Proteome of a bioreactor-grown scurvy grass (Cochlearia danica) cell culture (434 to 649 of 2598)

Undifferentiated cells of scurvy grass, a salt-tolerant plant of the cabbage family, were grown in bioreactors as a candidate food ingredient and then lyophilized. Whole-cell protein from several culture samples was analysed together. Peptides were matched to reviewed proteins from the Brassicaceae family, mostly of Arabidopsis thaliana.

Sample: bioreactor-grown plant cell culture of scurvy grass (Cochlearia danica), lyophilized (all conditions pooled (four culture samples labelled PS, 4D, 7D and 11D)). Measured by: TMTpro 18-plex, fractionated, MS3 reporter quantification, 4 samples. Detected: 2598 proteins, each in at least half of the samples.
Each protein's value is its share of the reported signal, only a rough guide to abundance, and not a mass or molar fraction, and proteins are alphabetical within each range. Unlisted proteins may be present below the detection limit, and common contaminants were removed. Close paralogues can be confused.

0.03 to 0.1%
{"gene": "ABCC14", "description": "ABC transporter C family member 14", "organism": "Arabidopsis thaliana"}
{"gene": "ABCF4", "description": "ABC transporter F family member 4", "organism": "Arabidopsis thaliana"}
{"gene": "ABCG35", "description": "ABC transporter G family member 35", "organism": "Arabidopsis thaliana"}
{"gene": "ACBP4", "description": "Acyl-CoA-binding domain-containing protein 4", "organism": "Arabidopsis thaliana"}
{"gene": "ACC1", "description": "Acetyl-CoA carboxylase 1", "organism": "Arabidopsis thaliana"}
{"gene": "ACO2", "description": "Aconitate hydratase 2, mitochondrial", "organism": "Arabidopsis thaliana"}
{"gene": "ADF2", "description": "Actin-depolymerizing factor 2", "organism": "Arabidopsis thaliana"}
{"gene": "ADNT1", "description": "Mitochondrial adenine nucleotide transporter ADNT1", "organism": "Arabidopsis thaliana"}
{"gene": "ADT2", "description": "Arogenate dehydratase/prephenate dehydratase 2, chloroplastic", "organism": "Arabidopsis thaliana"}
{"gene": "AGO4", "description": "Protein argonaute 4", "organism": "Arabidopsis thaliana"}
{"gene": "AIM1", "description": "Peroxisomal fatty acid beta-oxidation multifunctional protein AIM1", "organism": "Arabidopsis thaliana"}
{"gene": "AKR2A", "description": "Ankyrin repeat domain-containing protein 2A", "organism": "Arabidopsis thaliana"}
{"gene": "ALAAT1", "description": "Alanine aminotransferase 1, mitochondrial", "organism": "Arabidopsis thaliana"}
{"gene": "AMPD", "description": "AMP deaminase", "organism": "Arabidopsis thaliana"}
{"gene": "APP1", "description": "Aminopeptidase P1", "organism": "Arabidopsis thaliana"}
{"gene": "APUM3", "description": "Pumilio homolog 3", "organism": "Arabidopsis thaliana"}
{"gene": "ARF1", "description": "ADP-ribosylation factor 1", "organism": "Brassica rapa"}
{"gene": "ASA1", "description": "Anthranilate synthase alpha subunit 1, chloroplastic", "organism": "Arabidopsis thaliana"}
{"gene": "ASP1", "description": "Aspartate aminotransferase, mitochondrial", "organism": "Arabidopsis thaliana"}
{"gene": "At1g01350", "description": "Zinc finger CCCH domain-containing protein 1", "organism": "Arabidopsis thaliana"}
{"gene": "At1g06760", "description": "Histone H1.1", "organism": "Arabidopsis thaliana"}
{"gene": "At1g29880", "description": "Glycine--tRNA ligase, mitochondrial 1", "organism": "Arabidopsis thaliana"}
{"gene": "At1g30760", "description": "Monolignol oxidoreductase AtBBE-like 13", "organism": "Arabidopsis thaliana"}
{"gene": "At1g47710", "description": "Serpin-ZX", "organism": "Arabidopsis thaliana"}
{"gene": "At1g72550", "description": "Phenylalanine--tRNA ligase beta subunit, cytoplasmic", "organism": "Arabidopsis thaliana"}
{"gene": "At1g77330", "description": "1-aminocyclopropane-1-carboxylate oxidase 5", "organism": "Arabidopsis thaliana"}
{"gene": "At2g31390", "description": "Probable fructokinase-1", "organism": "Arabidopsis thaliana"}
{"gene": "At3g02650", "description": "Small ribosomal subunit protein mS80 (rPPR6)", "organism": "Arabidopsis thaliana"}
{"gene": "At3g57050", "description": "Cystathionine beta-lyase, chloroplastic", "organism": "Arabidopsis thaliana"}
{"gene": "At4g13360", "description": "3-hydroxyisobutyryl-CoA hydrolase-like protein 3, mitochondrial", "organism": "Arabidopsis thaliana"}
{"gene": "At5g14590", "description": "Isocitrate dehydrogenase [NADP], chloroplastic/mitochondrial", "organism": "Arabidopsis thaliana"}
{"gene": "At5g16450", "description": "Putative 4-hydroxy-4-methyl-2-oxoglutarate aldolase 2", "organism": "Arabidopsis thaliana"}
{"gene": "At5g53850", "description": "Probable bifunctional methylthioribulose-1-phosphate dehydratase/enolase-phosphatase E1", "organism": "Arabidopsis thaliana"}
{"gene": "At5g55070", "description": "Dihydrolipoyllysine-residue succinyltransferase component of 2-oxoglutarate dehydrogenase complex 1, mitochondrial", "organism": "Arabidopsis thaliana"}
{"gene": "At5g58090", "description": "Glucan endo-1,3-beta-glucosidase 6", "organism": "Arabidopsis thaliana"}
{"gene": "ATJ3", "description": "Chaperone protein dnaJ 3", "organism": "Arabidopsis thaliana"}
{"gene": "ATPA", "description": "ATP synthase subunit alpha, mitochondrial", "organism": "Brassica napus"}
{"gene": "BGLU23", "description": "Beta-glucosidase 23", "organism": "Arabidopsis thaliana"}
{"gene": "BIG2", "description": "Brefeldin A-inhibited guanine nucleotide-exchange protein 2", "organism": "Arabidopsis thaliana"}
{"gene": "BRO1", "description": "Vacuolar-sorting protein BRO1", "organism": "Arabidopsis thaliana"}
{"gene": "BRR2C", "description": "DExH-box ATP-dependent RNA helicase DExH14", "organism": "Arabidopsis thaliana"}
{"gene": "BSL1", "description": "Serine/threonine-protein phosphatase BSL1", "organism": "Arabidopsis thaliana"}
{"gene": "BTG-26", "description": "Aldehyde dehydrogenase family 7 member A1", "organism": "Brassica napus"}
{"gene": "CAC3", "description": "Acetyl-coenzyme A carboxylase carboxyl transferase subunit alpha, chloroplastic", "organism": "Arabidopsis thaliana"}
{"gene": "CAP1", "description": "Cyclase-associated protein 1", "organism": "Arabidopsis thaliana"}
{"gene": "CARA", "description": "Carbamoyl phosphate synthase small chain, chloroplastic", "organism": "Arabidopsis thaliana"}
{"gene": "CAS", "description": "Exportin-2", "organism": "Arabidopsis thaliana"}
{"gene": "CASP", "description": "Protein CASP", "organism": "Arabidopsis thaliana"}
{"gene": "CDC5", "description": "Cell division cycle 5-like protein", "organism": "Arabidopsis thaliana"}
{"gene": "CDKA-1", "description": "Cyclin-dependent kinase A-1", "organism": "Arabidopsis thaliana"}
{"gene": "CDKB1-2", "description": "Cyclin-dependent kinase B1-2", "organism": "Arabidopsis thaliana"}
{"gene": "CHC2", "description": "Clathrin heavy chain 2", "organism": "Arabidopsis thaliana"}
{"gene": "CKA2", "description": "Casein kinase II subunit alpha-2", "organism": "Arabidopsis thaliana"}
{"gene": "CLASP", "description": "CLIP-associated protein", "organism": "Arabidopsis thaliana"}
{"gene": "COG4", "description": "Conserved oligomeric Golgi complex subunit 4", "organism": "Arabidopsis thaliana"}
{"gene": "CPN10", "description": "10 kDa chaperonin, mitochondrial", "organism": "Arabidopsis thaliana"}
{"gene": "CPN60", "description": "Chaperonin CPN60, mitochondrial", "organism": "Arabidopsis thaliana"}
{"gene": "CRWN4", "description": "Protein CROWDED NUCLEI 4", "organism": "Arabidopsis thaliana"}
{"gene": "CSY2", "description": "Citrate synthase 2, peroxisomal", "organism": "Arabidopsis thaliana"}
{"gene": "CYCLASE2", "description": "Cyclase-like protein 2", "organism": "Arabidopsis thaliana"}
{"gene": "CYP20-1", "description": "Peptidyl-prolyl cis-trans isomerase CYP20-1", "organism": "Arabidopsis thaliana"}
{"gene": "CYP20-3", "description": "Peptidyl-prolyl cis-trans isomerase CYP20-3, chloroplastic", "organism": "Arabidopsis thaliana"}
{"gene": "CYP71B21", "description": "Cytochrome P450 71B21", "organism": "Arabidopsis thaliana"}
{"gene": "CYP73A5", "description": "Trans-cinnamate 4-monooxygenase", "organism": "Arabidopsis thaliana"}
{"gene": "CYSC1", "description": "Bifunctional L-3-cyanoalanine synthase/cysteine synthase C1, mitochondrial", "organism": "Arabidopsis thaliana"}
{"gene": "CYTC-1", "description": "Cytochrome c-1", "organism": "Arabidopsis thaliana"}
{"gene": "DAPB1", "description": "4-hydroxy-tetrahydrodipicolinate reductase 1, chloroplastic", "organism": "Arabidopsis thaliana"}
{"gene": "DEGP7", "description": "Protease Do-like 7", "organism": "Arabidopsis thaliana"}
{"gene": "DHS1", "description": "Phospho-2-dehydro-3-deoxyheptonate aldolase 1, chloroplastic", "organism": "Arabidopsis thaliana"}
{"gene": "DRG3", "description": "Developmentally-regulated G-protein 3", "organism": "Arabidopsis thaliana"}
{"gene": "DSK2A", "description": "Ubiquitin domain-containing protein DSK2a", "organism": "Arabidopsis thaliana"}
{"gene": "DUT", "description": "Deoxyuridine 5'-triphosphate nucleotidohydrolase", "organism": "Arabidopsis thaliana"}
{"gene": "EB1C", "description": "Microtubule-associated protein RP/EB family member 1C", "organism": "Arabidopsis thaliana"}
{"gene": "EMB3004", "description": "Bifunctional 3-dehydroquinate dehydratase/shikimate dehydrogenase, chloroplastic", "organism": "Arabidopsis thaliana"}
{"gene": "ESP3", "description": "Pre-mRNA-splicing factor ATP-dependent RNA helicase DEAH1", "organism": "Arabidopsis thaliana"}
{"gene": "FBA3", "description": "Fructose-bisphosphate aldolase 3, chloroplastic", "organism": "Arabidopsis thaliana"}
{"gene": "FBA6", "description": "Fructose-bisphosphate aldolase 6, cytosolic", "organism": "Arabidopsis thaliana"}
{"gene": "FEN1", "description": "Flap endonuclease 1", "organism": "Arabidopsis thaliana"}
{"gene": "FLA1", "description": "Fasciclin-like arabinogalactan protein 1", "organism": "Arabidopsis thaliana"}
{"gene": "FOLD2", "description": "Bifunctional protein FolD 2", "organism": "Arabidopsis thaliana"}
{"gene": "FPS1", "description": "Farnesyl pyrophosphate synthase 1, mitochondrial", "organism": "Arabidopsis thaliana"}
{"gene": "G6PD6", "description": "Glucose-6-phosphate 1-dehydrogenase 6, cytoplasmic", "organism": "Arabidopsis thaliana"}
{"gene": "GB1", "description": "Small ribosomal subunit protein RACK1", "organism": "Brassica napus"}
{"gene": "GGAT1", "description": "Glutamate--glyoxylate aminotransferase 1", "organism": "Arabidopsis thaliana"}
{"gene": "GGP1", "description": "Gamma-glutamyl peptidase 1", "organism": "Arabidopsis thaliana"}
{"gene": "GLU2", "description": "Ferredoxin-dependent glutamate synthase 2, chloroplastic", "organism": "Arabidopsis thaliana"}
{"gene": "GPX2", "description": "Probable glutathione peroxidase 2", "organism": "Arabidopsis thaliana"}
{"gene": "GRF4", "description": "14-3-3-like protein GF14 phi", "organism": "Arabidopsis thaliana"}
{"gene": "GRF6", "description": "14-3-3-like protein G-BOX factor 14 lambda", "organism": "Arabidopsis thaliana"}
{"gene": "GRP23", "description": "Pentatricopeptide repeat-containing protein At1g10270", "organism": "Arabidopsis thaliana"}
{"gene": "GRV2", "description": "DnaJ homolog subfamily C GRV2", "organism": "Arabidopsis thaliana"}
{"gene": "GSA", "description": "Glutamate-1-semialdehyde 2,1-aminomutase, chloroplastic", "organism": "Brassica napus"}
{"gene": "GYRA", "description": "DNA gyrase subunit A, chloroplastic/mitochondrial", "organism": "Arabidopsis thaliana"}
{"gene": "H2B", "description": "Histone H2B.6", "organism": "Arabidopsis thaliana"}
{"gene": "HAT", "description": "Zinc finger BED domain-containing protein DAYSLEEPER", "organism": "Arabidopsis thaliana"}
{"gene": "HIT4", "description": "Protein HEAT INTOLERANT 4", "organism": "Arabidopsis thaliana"}
{"gene": "HLP", "description": "Large ribosomal subunit protein uL14mz", "organism": "Arabidopsis thaliana"}
{"gene": "HOP1", "description": "Hsp70-Hsp90 organizing protein 1", "organism": "Arabidopsis thaliana"}
{"gene": "HSP70-7", "description": "Heat shock 70 kDa protein 7, chloroplastic", "organism": "Arabidopsis thaliana"}
{"gene": "HSP90-1", "description": "Heat shock protein 90-1", "organism": "Arabidopsis thaliana"}
{"gene": "HSP90-6", "description": "Heat shock protein 90-6, mitochondrial", "organism": "Arabidopsis thaliana"}
{"gene": "IBI1", "description": "Aspartate--tRNA ligase 2, cytoplasmic", "organism": "Arabidopsis thaliana"}
{"gene": "ICDH", "description": "Peroxisomal isocitrate dehydrogenase [NADP]", "organism": "Arabidopsis thaliana"}
{"gene": "ICR3", "description": "Interactor of constitutive active ROPs 3", "organism": "Arabidopsis thaliana"}
{"gene": "IDH5", "description": "Isocitrate dehydrogenase [NAD] catalytic subunit 5, mitochondrial", "organism": "Arabidopsis thaliana"}
{"gene": "JAL34", "description": "Jacalin-related lectin 34", "organism": "Arabidopsis thaliana"}
{"gene": "LA1", "description": "La protein 1", "organism": "Arabidopsis thaliana"}
{"gene": "LACS4", "description": "Long chain acyl-CoA synthetase 4", "organism": "Arabidopsis thaliana"}
{"gene": "LAP2", "description": "Leucine aminopeptidase 2, chloroplastic", "organism": "Arabidopsis thaliana"}
{"gene": "LKHA4", "description": "Leucine aminopeptidase", "organism": "Arabidopsis thaliana"}
{"gene": "LSM7", "description": "Sm-like protein LSM7", "organism": "Arabidopsis thaliana"}
{"gene": "MCCB", "description": "Methylcrotonoyl-CoA carboxylase beta chain, mitochondrial", "organism": "Arabidopsis thaliana"}
{"gene": "MFP2", "description": "Peroxisomal fatty acid beta-oxidation multifunctional protein MFP2", "organism": "Arabidopsis thaliana"}
{"gene": "MIRO1", "description": "Mitochondrial Rho GTPase 1", "organism": "Arabidopsis thaliana"}
{"gene": "MPPalpha2", "description": "Probable mitochondrial-processing peptidase subunit alpha-2, chloroplastic/mitochondrial", "organism": "Arabidopsis thaliana"}
{"gene": "MRF1", "description": "MA3 DOMAIN-CONTAINING TRANSLATION REGULATORY FACTOR 1", "organism": "Arabidopsis thaliana"}
{"gene": "MSD1", "description": "Superoxide dismutase [Mn] 1, mitochondrial", "organism": "Arabidopsis thaliana"}
{"gene": "MUR1", "description": "GDP-mannose 4,6 dehydratase 2", "organism": "Arabidopsis thaliana"}
{"gene": "NAGK", "description": "Acetylglutamate kinase, chloroplastic", "organism": "Arabidopsis thaliana"}
{"gene": "NDA1", "description": "Internal alternative NAD(P)H-ubiquinone oxidoreductase A1, mitochondrial", "organism": "Arabidopsis thaliana"}
{"gene": "NIR1", "description": "Ferredoxin--nitrite reductase, chloroplastic", "organism": "Arabidopsis thaliana"}
{"gene": "NOP2B", "description": "26S rRNA (cytosine-C(5))-methyltransferase NOP2B", "organism": "Arabidopsis thaliana"}
{"gene": "NRPA1", "description": "DNA-directed RNA polymerase I subunit 1", "organism": "Arabidopsis thaliana"}
{"gene": "NRPA2", "description": "DNA-directed RNA polymerase I subunit 2", "organism": "Arabidopsis thaliana"}
{"gene": "NUP98A", "description": "Nuclear pore complex protein NUP98A", "organism": "Arabidopsis thaliana"}
{"gene": "P58IPK", "description": "DnaJ protein P58IPK homolog", "organism": "Arabidopsis thaliana"}
{"gene": "PA200", "description": "Proteasome activator subunit 4", "organism": "Arabidopsis thaliana"}
{"gene": "PAPP5", "description": "Serine/threonine-protein phosphatase 5", "organism": "Arabidopsis thaliana"}
{"gene": "PAS1", "description": "Peptidyl-prolyl cis-trans isomerase PASTICCINO1", "organism": "Arabidopsis thaliana"}
{"gene": "PBD1", "description": "Proteasome subunit beta type-2-A", "organism": "Arabidopsis thaliana"}
{"gene": "PCK2", "description": "Phosphoenolpyruvate carboxykinase (ATP) 2", "organism": "Arabidopsis thaliana"}
{"gene": "PCS1", "description": "Glutathione gamma-glutamylcysteinyltransferase 1", "organism": "Arabidopsis thaliana"}
{"gene": "PDIL2-1", "description": "Protein disulfide-isomerase like 2-1", "organism": "Arabidopsis thaliana"}
{"gene": "PDX13", "description": "Pyridoxal 5'-phosphate synthase subunit PDX1.3", "organism": "Arabidopsis thaliana"}
{"gene": "PER12", "description": "Peroxidase 12", "organism": "Arabidopsis thaliana"}
{"gene": "PGD2", "description": "6-phosphogluconate dehydrogenase, decarboxylating 2", "organism": "Arabidopsis thaliana"}
{"gene": "PGK1", "description": "Phosphoglycerate kinase 1, chloroplastic", "organism": "Arabidopsis thaliana"}
{"gene": "PHB2", "description": "Prohibitin-2, mitochondrial", "organism": "Arabidopsis thaliana"}
{"gene": "PME44", "description": "Probable pectinesterase/pectinesterase inhibitor 44", "organism": "Arabidopsis thaliana"}
{"gene": "PP2A3", "description": "Serine/threonine-protein phosphatase PP2A-3 catalytic subunit", "organism": "Arabidopsis thaliana"}
{"gene": "PREP1", "description": "Presequence protease 1, chloroplastic/mitochondrial", "organism": "Arabidopsis thaliana"}
{"gene": "PRF2", "description": "Profilin-2", "organism": "Arabidopsis thaliana"}
{"gene": "PRMT11", "description": "Protein arginine N-methyltransferase 1.1", "organism": "Arabidopsis thaliana"}
{"gene": "PRP8A", "description": "Pre-mRNA-processing-splicing factor 8A", "organism": "Arabidopsis thaliana"}
{"gene": "PRXIIE", "description": "Peroxiredoxin-2E, chloroplastic", "organism": "Arabidopsis thaliana"}
{"gene": "PSD3", "description": "Phosphatidylserine decarboxylase proenzyme 3", "organism": "Arabidopsis thaliana"}
{"gene": "PSL5", "description": "Probable glucan 1,3-alpha-glucosidase", "organism": "Arabidopsis thaliana"}
{"gene": "PTEN2A", "description": "Phosphatidylinositol 3,4,5-trisphosphate 3-phosphatase and protein-tyrosine-phosphatase PTEN2A", "organism": "Arabidopsis thaliana"}
{"gene": "PYR4", "description": "Dihydroorotase, mitochondrial", "organism": "Arabidopsis thaliana"}
{"gene": "PYRB", "description": "Aspartate carbamoyltransferase, chloroplastic", "organism": "Arabidopsis thaliana"}
{"gene": "PYRE-F", "description": "Uridine 5'-monophosphate synthase", "organism": "Arabidopsis thaliana"}
{"gene": "QCR7-1", "description": "Cytochrome b-c1 complex subunit 7-1, mitochondrial", "organism": "Arabidopsis thaliana"}
{"gene": "RABA5C", "description": "Ras-related protein RABA5c", "organism": "Arabidopsis thaliana"}
{"gene": "RACK1A", "description": "Small ribosomal subunit protein RACK1z", "organism": "Arabidopsis thaliana"}
{"gene": "RANBP1C", "description": "Ran-binding protein 1 homolog c", "organism": "Arabidopsis thaliana"}
{"gene": "RANGAP2", "description": "RAN GTPase-activating protein 2", "organism": "Arabidopsis thaliana"}
{"gene": "RBL", "description": "Protein REBELOTE", "organism": "Arabidopsis thaliana"}
{"gene": "RD22", "description": "BURP domain protein RD22", "organism": "Arabidopsis thaliana"}
{"gene": "RFC2", "description": "Replication factor C subunit 2", "organism": "Arabidopsis thaliana"}
{"gene": "RGP1", "description": "UDP-arabinopyranose mutase 1", "organism": "Arabidopsis thaliana"}
{"gene": "RH10", "description": "DEAD-box ATP-dependent RNA helicase 10", "organism": "Arabidopsis thaliana"}
{"gene": "RH14", "description": "DEAD-box ATP-dependent RNA helicase 14", "organism": "Arabidopsis thaliana"}
{"gene": "RH28", "description": "DEAD-box ATP-dependent RNA helicase 28", "organism": "Arabidopsis thaliana"}
{"gene": "RH53", "description": "DEAD-box ATP-dependent RNA helicase 53, mitochondrial", "organism": "Arabidopsis thaliana"}
{"gene": "RNJ", "description": "Ribonuclease J", "organism": "Arabidopsis thaliana"}
{"gene": "RNS2", "description": "Ribonuclease 2", "organism": "Arabidopsis thaliana"}
{"gene": "RPL14B", "description": "Large ribosomal subunit protein eL14y", "organism": "Arabidopsis thaliana"}
{"gene": "RPL15B", "description": "Large ribosomal subunit protein eL15y", "organism": "Arabidopsis thaliana"}
{"gene": "RPL18A", "description": "Large ribosomal subunit protein eL18z", "organism": "Arabidopsis thaliana"}
{"gene": "RPL19A", "description": "Large ribosomal subunit protein eL19x", "organism": "Arabidopsis thaliana"}
{"gene": "RPL31A", "description": "Large ribosomal subunit protein eL31z", "organism": "Arabidopsis thaliana"}
{"gene": "RPL7B", "description": "Large ribosomal subunit protein uL30y", "organism": "Arabidopsis thaliana"}
{"gene": "RPL8C", "description": "Large ribosomal subunit protein uL2x", "organism": "Arabidopsis thaliana"}
{"gene": "RPN1A", "description": "26S proteasome non-ATPase regulatory subunit 2 homolog A", "organism": "Arabidopsis thaliana"}
{"gene": "RPN5A", "description": "26S proteasome non-ATPase regulatory subunit 12 homolog A", "organism": "Arabidopsis thaliana"}
{"gene": "RPS15A", "description": "Small ribosomal subunit protein uS8", "organism": "Brassica napus"}
{"gene": "RPS19C", "description": "Small ribosomal subunit protein eS19x", "organism": "Arabidopsis thaliana"}
{"gene": "RPS25E", "description": "Small ribosomal subunit protein eS25w", "organism": "Arabidopsis thaliana"}
{"gene": "RPS27B", "description": "Small ribosomal subunit protein eS27y", "organism": "Arabidopsis thaliana"}
{"gene": "RS40", "description": "Serine/arginine-rich splicing factor RS40", "organism": "Arabidopsis thaliana"}
{"gene": "RSZ22A", "description": "Serine/arginine-rich splicing factor RSZ22A", "organism": "Arabidopsis thaliana"}
{"gene": "SAD2", "description": "Importin beta-like SAD2", "organism": "Arabidopsis thaliana"}
{"gene": "SAE1B-2", "description": "SUMO-activating enzyme subunit 1B-2", "organism": "Arabidopsis thaliana"}
{"gene": "SAE2", "description": "SUMO-activating enzyme subunit 2", "organism": "Arabidopsis thaliana"}
{"gene": "SEC13B", "description": "Protein transport protein SEC13 homolog B", "organism": "Arabidopsis thaliana"}
{"gene": "SHM1", "description": "Serine hydroxymethyltransferase 1, mitochondrial", "organism": "Arabidopsis thaliana"}
{"gene": "SHM4", "description": "Serine hydroxymethyltransferase 4", "organism": "Arabidopsis thaliana"}
{"gene": "SKD1", "description": "Protein SUPPRESSOR OF K(+) TRANSPORT GROWTH DEFECT 1", "organism": "Arabidopsis thaliana"}
{"gene": "SMC3", "description": "Structural maintenance of chromosomes protein 3", "organism": "Arabidopsis thaliana"}
{"gene": "SMT2", "description": "24-methylenesterol C-methyltransferase 2", "organism": "Arabidopsis thaliana"}
{"gene": "SNX1", "description": "Sorting nexin 1", "organism": "Arabidopsis thaliana"}
{"gene": "SNX2A", "description": "Sorting nexin 2A", "organism": "Arabidopsis thaliana"}
{"gene": "SPT6", "description": "Transcription elongation factor SPT6 homolog", "organism": "Arabidopsis thaliana"}
{"gene": "STA1", "description": "Protein STABILIZED1", "organism": "Arabidopsis thaliana"}
{"gene": "THFS", "description": "Formate--tetrahydrofolate ligase", "organism": "Arabidopsis thaliana"}
{"gene": "THO2", "description": "THO complex subunit 2", "organism": "Arabidopsis thaliana"}
{"gene": "TIF3F1", "description": "Eukaryotic translation initiation factor 3 subunit F", "organism": "Arabidopsis thaliana"}
{"gene": "TIM", "description": "Triosephosphate isomerase, chloroplastic", "organism": "Arabidopsis thaliana"}
{"gene": "TOC75-3", "description": "Protein TOC75-3, chloroplastic", "organism": "Arabidopsis thaliana"}
{"gene": "TOZ", "description": "Protein TORMOZ EMBRYO DEFECTIVE", "organism": "Arabidopsis thaliana"}
{"gene": "TPLATE", "description": "Protein TPLATE", "organism": "Arabidopsis thaliana"}
{"gene": "TPR2", "description": "Topless-related protein 2", "organism": "Arabidopsis thaliana"}
{"gene": "TS1", "description": "Threonine synthase 1, chloroplastic", "organism": "Arabidopsis thaliana"}
{"gene": "UBC36", "description": "Ubiquitin-conjugating enzyme E2 36", "organism": "Arabidopsis thaliana"}
{"gene": "UBP13", "description": "Ubiquitin C-terminal hydrolase 13", "organism": "Arabidopsis thaliana"}
{"gene": "UEV1C", "description": "Ubiquitin-conjugating enzyme E2 variant 1C", "organism": "Arabidopsis thaliana"}
{"gene": "VHA-D", "description": "V-type proton ATPase subunit D", "organism": "Arabidopsis thaliana"}
{"gene": "VHA-d1", "description": "V-type proton ATPase subunit d1", "organism": "Arabidopsis thaliana"}
{"gene": "VHA-E1", "description": "V-type proton ATPase subunit E1", "organism": "Arabidopsis thaliana"}
{"gene": "VIP6", "description": "Protein CTR9 homolog", "organism": "Arabidopsis thaliana"}
{"gene": "VLN4", "description": "Villin-4", "organism": "Arabidopsis thaliana"}
{"gene": "VPS20.2", "description": "Vacuolar protein sorting-associated protein 20 homolog 2", "organism": "Arabidopsis thaliana"}
{"gene": "VTC4", "description": "Inositol-phosphate phosphatase", "organism": "Arabidopsis thaliana"}
{"gene": "XDH1", "description": "Xanthine dehydrogenase 1", "organism": "Arabidopsis thaliana"}
{"gene": "XET16A", "description": "Xyloglucan endotransglucosylase/hydrolase", "organism": "Brassica oleracea"}
{"gene": "XYL1", "description": "Alpha-xylosidase 1", "organism": "Arabidopsis thaliana"}